Title: ATPase inhibitor A, mitochondrial (atp5if1a) in Danio rerio [A3KNL5]

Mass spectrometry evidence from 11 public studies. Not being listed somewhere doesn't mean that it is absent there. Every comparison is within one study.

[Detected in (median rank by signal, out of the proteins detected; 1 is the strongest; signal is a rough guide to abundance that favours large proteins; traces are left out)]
brain | #180 of 800 (1 study)
medulla oblongata | #160 of 580 (1 study)
endothelial cells | #350 of 2000 (1 study)
ventricle | #570 of 5000 (1 study)
larval trunk | #720 of 5700 (1 study)
telencephalon | #280 of 700 (1 study)
tectum and habenula | #340 of 720 (1 study)
atrium | #1200 of 5300 (1 study)
embryo | #1300 of 5700 (2 studies, 1300 to 1400)
larva | #1400 of 3700 (2 studies, 820 to 2100)
PAC2 cells | #3300 of 6400 (1 study)
sperm | #3300 of 4700 (1 study)